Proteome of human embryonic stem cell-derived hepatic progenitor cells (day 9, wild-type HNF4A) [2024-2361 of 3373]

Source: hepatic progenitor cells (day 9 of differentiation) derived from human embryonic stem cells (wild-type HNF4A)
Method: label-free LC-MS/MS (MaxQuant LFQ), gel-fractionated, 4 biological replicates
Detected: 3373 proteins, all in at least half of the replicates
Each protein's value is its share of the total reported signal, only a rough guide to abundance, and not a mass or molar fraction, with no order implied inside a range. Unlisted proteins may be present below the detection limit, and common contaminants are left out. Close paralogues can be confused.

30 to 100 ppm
symbol	accession	name
ADPGK	Q9BRR6	ADP-dependent glucokinase
AP2S1	P53680	AP-2 complex subunit sigma
ATP7B	P35670	Copper-transporting ATPase 2
BCR	P11274	Breakpoint cluster region protein
BRK1	Q8WUW1	Protein BRICK1
CFL2	Q9Y281	Cofilin-2
CLPP	Q16740	ATP-dependent Clp protease proteolytic subunit, mitochondrial
COBL	O75128	Protein cordon-bleu
COMMD10	Q9Y6G5	COMM domain-containing protein 10
COMMD3	Q9UBI1	COMM domain-containing protein 3
DUSP23	Q9BVJ7	Dual specificity protein phosphatase 23
FLVCR1	Q9Y5Y0	Choline/ethanolamine transporter FLVCR1
GCDH	Q92947	Glutaryl-CoA dehydrogenase, mitochondrial
GLUD2	P49448	Glutamate dehydrogenase 2, mitochondrial
GTF2F2	P13984	General transcription factor IIF subunit 2
HSPB1	P04792	Heat shock protein beta-1
LAMTOR5	O43504	Ragulator complex protein LAMTOR5
MAPKAPK2	P49137	MAP kinase-activated protein kinase 2
MROH1	Q8NDA8	Maestro heat-like repeat-containing protein family member 1
MRPS9	P82933	Small ribosomal subunit protein uS9m
MTR	Q99707	Methionine synthase
NDUFB5	O43674	NADH dehydrogenase [ubiquinone] 1 beta subcomplex subunit 5, mitochondrial
NUDT9	Q9BW91	ADP-ribose pyrophosphatase, mitochondrial
NUP133	Q8WUM0	Nuclear pore complex protein Nup133
PAIP1	Q9H074	Polyadenylate-binding protein-interacting protein 1
PALLD	Q8WX93	Palladin
PFDN4	Q9NQP4	Prefoldin subunit 4
PMM2	O15305	Phosphomannomutase 2
POLR2G	P62487	DNA-directed RNA polymerase II subunit RPB7
PPP2R5E	Q16537	Serine/threonine-protein phosphatase 2A 56 kDa regulatory subunit epsilon isoform
SBNO1	A3KN83	Protein strawberry notch homolog 1
SLC16A2	P36021	Monocarboxylate transporter 8
SLC27A4	Q6P1M0	Long-chain fatty acid transport protein 4
STRN4	Q9NRL3	Striatin-4
SUOX	P51687	Sulfite oxidase, mitochondrial
THEM6	Q8WUY1	Protein THEM6
UBQLN4	Q9NRR5	Ubiquilin-4
XRN2	Q9H0D6	5'-3' exoribonuclease 2

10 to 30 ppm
gene_name	protein_id	description
AAK1	Q2M2I8	AP2-associated protein kinase 1
AASDHPPT	Q9NRN7	L-aminoadipate-semialdehyde dehydrogenase-phosphopantetheinyl transferase
ABCC1	P33527	Multidrug resistance-associated protein 1
ABCF1	Q8NE71	ATP-binding cassette sub-family F member 1
ABHD14B	Q96IU4	Putative protein-lysine deacylase ABHD14B
ABHD5	Q8WTS1	1-acylglycerol-3-phosphate O-acyltransferase ABHD5
ACAD11	Q709F0	Acyl-CoA dehydrogenase family member 11
ACAD9	Q9H845	Complex I assembly factor ACAD9, mitochondrial
ACSL1	P33121	Long-chain-fatty-acid--CoA ligase 1
ADAM9	Q13443	Disintegrin and metalloproteinase domain-containing protein 9
AFG3L2	Q9Y4W6	Mitochondrial inner membrane m-AAA protease component AFG3L2
AIMP2	Q13155	Aminoacyl tRNA synthase complex-interacting multifunctional protein 2
ALCAM	Q13740	CD166 antigen
ALG13	Q9NP73	UDP-N-acetylglucosamine transferase subunit ALG13
ALG5	Q9Y673	Dolichyl-phosphate beta-glucosyltransferase
AMFR	Q9UKV5	E3 ubiquitin-protein ligase AMFR
AMOT	Q4VCS5	Angiomotin
AMPD2	Q01433	AMP deaminase 2
ANKFY1	Q9P2R3	Rabankyrin-5
ANKS1A	Q92625	Ankyrin repeat and SAM domain-containing protein 1A
APLP2	Q06481	Amyloid beta precursor like protein 2
APPL2	Q8NEU8	DCC-interacting protein 13-beta
AQR	O60306	RNA helicase aquarius
ARFGAP3	Q9NP61	ADP-ribosylation factor GTPase-activating protein 3
ARHGAP5	Q13017	Rho GTPase-activating protein 5
ARL2BP	Q9Y2Y0	ADP-ribosylation factor-like protein 2-binding protein
ARMC1	Q9NVT9	Armadillo repeat-containing protein 1
ARMCX3	Q9UH62	Armadillo repeat-containing X-linked protein 3
ARRB1	P49407	Beta-arrestin-1
ASRGL1	Q7L266	Isoaspartyl peptidase/L-asparaginase
ATG9A	Q7Z3C6	Autophagy-related protein 9A
ATP11A	P98196	Phospholipid-transporting ATPase IH
BASP1	P80723	Brain acid soluble protein 1
BCCIP	Q9P287	BRCA2 and CDKN1A-interacting protein
BET1L	Q9NYM9	BET1-like protein
BOD1L1	Q8NFC6	Biorientation of chromosomes in cell division protein 1-like 1
C2orf72	A6NCS6	Uncharacterized protein C2orf72
CACHD1	Q5VU97	VWFA and cache domain-containing protein 1
CALB1	P05937	Calbindin
CCDC51	Q96ER9	Mitochondrial potassium channel
CDH1	P12830	Cadherin-1
CELF1	Q92879	CUGBP Elav-like family member 1
CERS4	Q9HA82	Ceramide synthase 4
CERT1	Q9Y5P4	Ceramide transfer protein
CHDH	Q8NE62	Choline dehydrogenase, mitochondrial
CHID1	Q9BWS9	Chitinase domain-containing protein 1
CHORDC1	Q9UHD1	Cysteine and histidine-rich domain-containing protein 1
CIAO2B	Q9Y3D0	Cytosolic iron-sulfur assembly component 2B
CIB1	Q99828	Calcium and integrin-binding protein 1
CLNS1A	P54105	Methylosome subunit pICln
CLTA	P09496	Clathrin light chain A
CMTM6	Q9NX76	CKLF-like MARVEL transmembrane domain-containing protein 6
COMMD5	Q9GZQ3	COMM domain-containing protein 5
COMMD8	Q9NX08	COMM domain-containing protein 8
COMT	P21964	Catechol O-methyltransferase
COPS7A	Q9UBW8	COP9 signalosome complex subunit 7a
CST3	P01034	Cystatin-C
CSTF1	Q05048	Cleavage stimulation factor subunit 1
CTBP2	P56545	C-terminal-binding protein 2
CTDP1	Q9Y5B0	RNA polymerase II subunit A C-terminal domain phosphatase
DAZAP1	Q96EP5	DAZ-associated protein 1
DCP1A	Q9NPI6	mRNA-decapping enzyme 1A
DDX42	Q86XP3	ATP-dependent RNA helicase DDX42
DDX5	P17844	Probable ATP-dependent RNA helicase DDX5
DECR2	Q9NUI1	Peroxisomal 2,4-dienoyl-CoA reductase [(3E)-enoyl-CoA-producing]
DENND4C	Q5VZ89	DENN domain-containing protein 4C
DHODH	Q02127	Dihydroorotate dehydrogenase (quinone), mitochondrial
DNAJA1	P31689	DnaJ homolog subfamily A member 1
DOLPP1	Q86YN1	Dolichyldiphosphatase 1
DYNLL2	Q96FJ2	Dynein light chain 2, cytoplasmic
ECE1	P42892	Endothelin-converting enzyme 1
ECHDC1	Q9NTX5	Ethylmalonyl-CoA decarboxylase
EIF3J	O75822	Eukaryotic translation initiation factor 3 subunit J
ELP2	Q6IA86	Elongator complex protein 2
EPN1	Q9Y6I3	Epsin-1
EPS15L1	Q9UBC2	Epidermal growth factor receptor substrate 15-like 1
ESRP1	Q6NXG1	Epithelial splicing regulatory protein 1
EWSR1	Q01844	RNA-binding protein EWS
EXOC7	Q9UPT5	Exocyst complex component 7
EXOSC1	Q9Y3B2	Exosome complex component CSL4
EXOSC5	Q9NQT4	Exosome complex component RRP46
FADD	Q13158	FAS-associated death domain protein
FAH	P16930	Fumarylacetoacetase
FAM169A	Q9Y6X4	Soluble lamin-associated protein of 75 kDa
FAM177A1	Q8N128	Protein FAM177A1
FAM50A	Q14320	Protein FAM50A
FBXO22	Q8NEZ5	F-box only protein 22
FKBP9	O95302	Peptidyl-prolyl cis-trans isomerase FKBP9
FUCA2	Q9BTY2	Plasma alpha-L-fucosidase
GALE	Q14376	UDP-glucose 4-epimerase
GALT	P07902	Galactose-1-phosphate uridylyltransferase
GBA1	P04062	Lysosomal acid glucosylceramidase
GCHFR	P30047	GTP cyclohydrolase 1 feedback regulatory protein
GHITM	Q9H3K2	Growth hormone-inducible transmembrane protein
GLA	P06280	Alpha-galactosidase A
GLMN	Q92990	Glomulin
GNL1	P36915	Guanine nucleotide-binding protein-like 1
GOLM2	Q6P4E1	Protein GOLM2
GORASP2	Q9H8Y8	Golgi reassembly-stacking protein 2
GOSR2	O14653	Golgi SNAP receptor complex member 2
GPT2	Q8TD30	Alanine aminotransferase 2
GSTA4	O15217	Glutathione S-transferase A4
H2AZ2/H2AZ1	Q71UI9	Histone H2A.V
HAGH	Q16775	Hydroxyacylglutathione hydrolase, mitochondrial
HDDC3	Q8N4P3	Guanosine-3',5'-bis(diphosphate) 3'-pyrophosphohydrolase MESH1
HDGFL2	Q7Z4V5	Hepatoma-derived growth factor-related protein 2
HDHD2	Q9H0R4	Haloacid dehalogenase-like hydrolase domain-containing protein 2
HDHD5	Q9BXW7	Haloacid dehalogenase-like hydrolase domain-containing 5
HEXIM1	O94992	Protein HEXIM1
HPDL	Q96IR7	4-hydroxyphenylpyruvate dioxygenase-like protein
HPRT1	P00492	Hypoxanthine-guanine phosphoribosyltransferase
HSD17B2	P37059	17-beta-hydroxysteroid dehydrogenase type 2
HSDL1	Q3SXM5	Inactive hydroxysteroid dehydrogenase-like protein 1
HTATSF1	O43719	17S U2 SnRNP complex component HTATSF1
IHH	Q14623	Indian hedgehog protein
IL6ST	P40189	Interleukin-6 receptor subunit beta
INTS1	Q8N201	Integrator complex subunit 1
IPO4	Q8TEX9	Importin-4
ITGA3	P26006	Integrin alpha-3
JPT2	Q9H910	Jupiter microtubule associated homolog 2
KDM1A	O60341	Lysine-specific histone demethylase 1A
KDM3B	Q7LBC6	Lysine-specific demethylase 3B
KHDRBS1	Q07666	KH domain-containing, RNA-binding, signal transduction-associated protein 1
KLC4	Q9NSK0	Kinesin light chain 4
KMT2D	O14686	Histone-lysine N-methyltransferase 2D
KPNA2	P52292	Importin subunit alpha-1
KPNA4	O00629	Importin subunit alpha-3
KXD1	Q9BQD3	KxDL motif-containing protein 1
LAGE3	Q14657	EKC/KEOPS complex subunit LAGE3
LRATD2	Q96KN1	Protein LRATD2
LTN1	O94822	E3 ubiquitin-protein ligase listerin
M6PR	P20645	Cation-dependent mannose-6-phosphate receptor
MAL2	Q969L2	Protein MAL2
MAP4K4	O95819	Mitogen-activated protein kinase kinase kinase kinase 4
MCM2	P49736	DNA replication licensing factor MCM2
MED20	Q9H944	Mediator of RNA polymerase II transcription subunit 20
MED23	Q9ULK4	Mediator of RNA polymerase II transcription subunit 23
MFSD10	Q14728	Major facilitator superfamily domain-containing protein 10
MIA2	Q96PC5	Melanoma inhibitory activity protein 2
MIEN1	Q9BRT3	Migration and invasion enhancer 1
MMAB	Q96EY8	Corrinoid adenosyltransferase MMAB
MMP14	P50281	Matrix metalloproteinase-14
MPC2	O95563	Mitochondrial pyruvate carrier 2
MRPL24	Q96A35	Large ribosomal subunit protein uL24m
MRPL44	Q9H9J2	Large ribosomal subunit protein mL44
MRPL45	Q9BRJ2	Large ribosomal subunit protein mL45
MRPL46	Q9H2W6	Large ribosomal subunit protein mL46
MRPL48	Q96GC5	Large ribosomal subunit protein mL48
MRPL55	Q7Z7F7	Large ribosomal subunit protein mL55
MRPL9	Q9BYD2	Large ribosomal subunit protein bL9m
MRPS10	P82664	Small ribosomal subunit protein uS10m
MRPS12	O15235	Small ribosomal subunit protein uS12m
MRPS16	Q9Y3D3	Small ribosomal subunit protein bS16m
MRPS25	P82663	Small ribosomal subunit protein mS25
MRPS31	Q92665	Small ribosomal subunit protein mS31
MRPS33	Q9Y291	Small ribosomal subunit protein mS33
MRPS35	P82673	Small ribosomal subunit protein mS35
MRPS6	P82932	Small ribosomal subunit protein bS6m
MRPS7	Q9Y2R9	Small ribosomal subunit protein uS7m
MTCH1	Q9NZJ7	Mitochondrial carrier homolog 1
NAALAD2	Q9Y3Q0	N-acetylated-alpha-linked acidic dipeptidase 2
NAGA	P17050	Alpha-N-acetylgalactosaminidase
NBEAL2	Q6ZNJ1	Neurobeachin-like protein 2
NDUFA10	O95299	NADH dehydrogenase [ubiquinone] 1 alpha subcomplex subunit 10, mitochondrial
NDUFA9	Q16795	NADH dehydrogenase [ubiquinone] 1 alpha subcomplex subunit 9, mitochondrial
NDUFAF7	Q7L592	Protein arginine methyltransferase NDUFAF7, mitochondrial
NDUFS7	O75251	NADH dehydrogenase [ubiquinone] iron-sulfur protein 7, mitochondrial
NECAP2	Q9NVZ3	Adaptin ear-binding coat-associated protein 2
NEK9	Q8TD19	Serine/threonine-protein kinase Nek9
NPTN	Q9Y639	Neuroplastin
NSUN2	Q08J23	RNA cytosine C(5)-methyltransferase NSUN2
NT5DC2	Q9H857	5'-nucleotidase domain-containing protein 2
NTPCR	Q9BSD7	Cancer-related nucleoside-triphosphatase
NUDT19	A8MXV4	Acyl-coenzyme A diphosphatase NUDT19
NUDT3	O95989	Diphosphoinositol polyphosphate phosphohydrolase 1
NUP188	Q5SRE5	Nucleoporin NUP188
NUP50	Q9UKX7	Nuclear pore complex protein Nup50
NUP54	Q7Z3B4	Nucleoporin p54
NUP62	P37198	Nuclear pore glycoprotein p62
OCLN	Q16625	Occludin
ORMDL2	Q53FV1	ORM1-like protein 2
OSGEP	Q9NPF4	tRNA N6-adenosine threonylcarbamoyltransferase
PALS2	Q9NZW5	Protein PALS2
PAWR	Q96IZ0	PRKC apoptosis WT1 regulator protein
PBRM1	Q86U86	Protein polybromo-1
PCCB	P05166	Propionyl-CoA carboxylase beta chain, mitochondrial
PCDH7	O60245	Protocadherin-7
PCTP	Q9UKL6	Phosphatidylcholine transfer protein
PDAP1	Q13442	28 kDa heat- and acid-stable phosphoprotein
PDE12	Q6L8Q7	2',5'-phosphodiesterase 12
PDE5A	O76074	cGMP-specific 3',5'-cyclic phosphodiesterase
PDGFRA	P16234	Platelet-derived growth factor receptor alpha
PDLIM5	Q96HC4	PDZ and LIM domain protein 5
PDS5B	Q9NTI5	Sister chromatid cohesion protein PDS5 homolog B
PHF5A	Q7RTV0	PHD finger-like domain-containing protein 5A
PI4KA	P42356	Phosphatidylinositol 4-kinase alpha
PLEC	Q15149	Plectin
PLXNA1	Q9UIW2	Plexin-A1
POP7	O75817	Ribonuclease P protein subunit p20
PPFIA1	Q13136	Liprin-alpha-1
PPIP5K2	O43314	Inositol hexakisphosphate and diphosphoinositol-pentakisphosphate kinase 2
PPM1A	P35813	Protein phosphatase 1A
PPP3CA	Q08209	Protein phosphatase 3 catalytic subunit alpha
PRPF19	Q9UMS4	Pre-mRNA-processing factor 19
PSMD9	O00233	26S proteasome non-ATPase regulatory subunit 9
PSMF1	Q92530	Proteasome inhibitor PI31 subunit
PSMG3	Q9BT73	Proteasome assembly chaperone 3
PTGES2	Q9H7Z7	Prostaglandin E synthase 2
PUS7	Q96PZ0	Pseudouridylate synthase 7 homolog
QNG1	Q5T6V5	Queuosine 5'-phosphate N-glycosylase/hydrolase
RAB11FIP1	Q6WKZ4	Rab11 family-interacting protein 1
RAB11FIP5	Q9BXF6	Rab11 family-interacting protein 5
RAB2B	Q8WUD1	Ras-related protein Rab-2B
RAB3GAP1	Q15042	Rab3 GTPase-activating protein catalytic subunit
RAB4B	P61018	Ras-related protein Rab-4B
RABIF	P47224	Guanine nucleotide exchange factor MSS4
RAP2B	P61225	Ras-related protein Rap-2b
RBM14	Q96PK6	RNA-binding protein 14
RBM26	Q5T8P6	RNA-binding protein 26
RDH14	Q9HBH5	Retinol dehydrogenase 14
RFC5	P40937	Replication factor C subunit 5
RHOC	P08134	Rho-related GTP-binding protein RhoC
ROCK2	O75116	Rho-associated protein kinase 2
RPA2	P15927	Replication protein A 32 kDa subunit
RPRD1A	Q96P16	Regulation of nuclear pre-mRNA domain-containing protein 1A
RPS6KA3	P51812	Ribosomal protein S6 kinase alpha-3
RRAGB	Q5VZM2	Ras-related GTP-binding protein B
RRP12	Q5JTH9	RRP12-like protein
S100A6	P06703	Protein S100-A6
SAFB	Q15424	Scaffold attachment factor B1
SCAMP1	O15126	Secretory carrier-associated membrane protein 1
SCD5	Q86SK9	Stearoyl-CoA desaturase 5
SCRN1	Q12765	Secernin-1
SDF2L1	Q9HCN8	Stromal cell-derived factor 2-like protein 1
SDR39U1	Q9NRG7	Epimerase family protein SDR39U1
SEC24B	O95487	Protein transport protein Sec24B
SEC63	Q9UGP8	Translocation protein SEC63 homolog
SELENBP1	Q13228	Methanethiol oxidase
SELENOS	Q9BQE4	Selenoprotein S
SF3B6	Q9Y3B4	Splicing factor 3B subunit 6
SIN3A	Q96ST3	Paired amphipathic helix protein Sin3a
SKIC8	Q9GZS3	Superkiller complex protein 8
SLC12A7	Q9Y666	Solute carrier family 12 member 7
SLC25A18	Q9H1K4	Mitochondrial glutamate carrier 2
SLC27A2	O14975	Long-chain fatty acid transport protein 2
SLC30A9	Q6PML9	Proton-coupled zinc antiporter SLC30A9, mitochondrial
SLC35A2	P78381	UDP-galactose translocator
SLC35B2	Q8TB61	Adenosine 3'-phospho 5'-phosphosulfate transporter 1
SLC38A10	Q9HBR0	Solute carrier family 38 member 10
SLC46A1	Q96NT5	Proton-coupled folate transporter
SLC67A1	Q96BI1	Solute carrier family 67 member A1
SLC6A6	P31641	Sodium- and chloride-dependent taurine transporter
SLCO2B1	O94956	Solute carrier organic anion transporter family member 2B1
SMARCC2	Q8TAQ2	SWI/SNF complex subunit SMARCC2
SMC1A	Q14683	Structural maintenance of chromosomes protein 1A
SMC3	Q9UQE7	Structural maintenance of chromosomes protein 3
SMG1	Q96Q15	Serine/threonine-protein kinase SMG1
SNX27	Q96L92	Sorting nexin-27
SPAG7	O75391	Sperm-associated antigen 7
SPRYD4	Q8WW59	SPRY domain-containing protein 4
SQSTM1	Q13501	Sequestosome-1
SRXN1	Q9BYN0	Sulfiredoxin-1
STARD7	Q9NQZ5	StAR-related lipid transfer protein 7, mitochondrial
STAT2	P52630	Signal transducer and activator of transcription 2
STX4	Q12846	Syntaxin-4
SUSD2	Q9UGT4	Sushi domain-containing protein 2
TEX264	Q9Y6I9	Testis-expressed protein 264
THOC6	Q86W42	THO complex subunit 6
TIMM13	Q9Y5L4	Mitochondrial import inner membrane translocase subunit Tim13
TJP2	Q9UDY2	Tight junction protein 2
TMED7/TICAM2	Q9Y3B3	Transmembrane emp24 domain-containing protein 7
TMEM11	P17152	Transmembrane protein 11, mitochondrial
TMEM164	Q5U3C3	Transmembrane protein 164
TMT1A	Q9H8H3	Thiol S-methyltransferase TMT1A
TNS3	Q68CZ2	Tensin-3
TOMM34	Q15785	Mitochondrial import receptor subunit TOM34
TOR1A	O14656	Torsin-1A
TRAPPC5	Q8IUR0	Trafficking protein particle complex subunit 5
TRAPPC8	Q9Y2L5	Trafficking protein particle complex subunit 8
TRIM24	O15164	Transcription intermediary factor 1-alpha
TRRAP	Q9Y4A5	Transformation/transcription domain-associated protein
TSC2	P49815	Tuberin
TSG101	Q99816	Tumor susceptibility gene 101 protein
TTC1	Q99614	Tetratricopeptide repeat protein 1
TXLNA	P40222	Alpha-taxilin
UBE2R2	Q712K3	Ubiquitin-conjugating enzyme E2 R2
UBE2Z	Q9H832	Ubiquitin-conjugating enzyme E2 Z
UBL4A	P11441	Ubiquitin-like protein 4A
UBXN7	O94888	UBX domain-containing protein 7
UFL1	O94874	E3 UFM1-protein ligase 1
UQCC1	Q9NVA1	Ubiquinol-cytochrome c reductase complex assembly factor 1
VMP1	Q96GC9	Vacuole membrane protein 1
WASHC5	Q12768	WASH complex subunit 5
WDR77	Q9BQA1	Methylosome protein WDR77
WDR82	Q6UXN9	WD repeat-containing protein 82
WFS1	O76024	Wolframin
XPOT	O43592	Exportin-T
YIPF5	Q969M3	Protein YIPF5
YTHDF3	Q7Z739	YTH domain-containing family protein 3
ZNF207	O43670	BUB3-interacting and GLEBS motif-containing protein ZNF207